Title: Prr14l, Proline rich 14-like, Rattus norvegicus

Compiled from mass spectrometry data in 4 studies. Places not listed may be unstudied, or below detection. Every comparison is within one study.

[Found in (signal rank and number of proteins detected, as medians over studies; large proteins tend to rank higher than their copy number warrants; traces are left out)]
- PC12 cells — #1900 of 3900 (1 study)
- INS-1E cells — #5200 of 10000 (1 study)
- heart primordium — #4900 of 7200 (1 study)

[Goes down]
- thapsigargin 200 nM (16 h) vs untreated — rat INS-1E insulinoma cells — 1.6x (n=2)
- thapsigargin 200 nM (24 h) vs untreated — rat INS-1E insulinoma cells — 1.7x (n=2)

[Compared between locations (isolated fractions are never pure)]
- cytoplasm vs total lysate — Rattus norvegicus INS-1E cells — 1.8x lower (n=3)
- nucleus vs total lysate — Rattus norvegicus INS-1E cells — 1.7x lower (n=3)